**TCDM_01199 Vacuolar protein sorting-associated protein in Trypanosoma cruzi [V5BV59]**

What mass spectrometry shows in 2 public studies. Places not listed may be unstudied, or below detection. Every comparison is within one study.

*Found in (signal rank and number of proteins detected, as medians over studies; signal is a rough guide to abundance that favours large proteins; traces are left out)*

- cultured cells (Trypanosoma cruzi with Rattus norvegicus)	no. 1400 of 3100 (1 study)
- cultured cells	no. 2600 of 3700 (1 study)

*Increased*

- metacyclic trypomastigotes vs epimastigotes [Trypanosoma cruzi Sylvio X10 metacyclic trypomastigotes purified from culture vs Trypanosoma cruzi Sylvio X10 epimastigotes from axenic culture]: 2-fold (n=4)
- amastigotes vs epimastigotes [Trypanosoma cruzi Sylvio X10 amastigotes purified from infected H9-C2 cardiomyocyte cultures vs Trypanosoma cruzi Sylvio X10 epimastigotes from axenic culture]: 4.9-fold (n=4)
- cell-derived trypomastigotes vs epimastigotes [Trypanosoma cruzi Sylvio X10 cell culture-derived trypomastigotes from infected H9-C2 cardiomyocyte cultures vs Trypanosoma cruzi Sylvio X10 epimastigotes from axenic culture]: 1.6-fold (n=4)